== PP_3823 Cytochrome c-type protein in Pseudomonas putida ==

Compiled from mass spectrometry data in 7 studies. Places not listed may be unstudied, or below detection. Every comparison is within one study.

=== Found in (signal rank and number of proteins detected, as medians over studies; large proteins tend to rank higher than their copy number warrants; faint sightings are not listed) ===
* cultured cells | #1000 of 2100 (7 studies, 550 to 2400)

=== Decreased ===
* gacA deletion vs parent strain [engineered Pseudomonas putida KT2440 strain 2162 cells]: 2.7-fold (n=4)
* L-malate added to D-alanine vs D-alanine alone [engineered Pseudomonas putida KT2440 strain grown in M9 minimal medium]: 1.6-fold (n=3)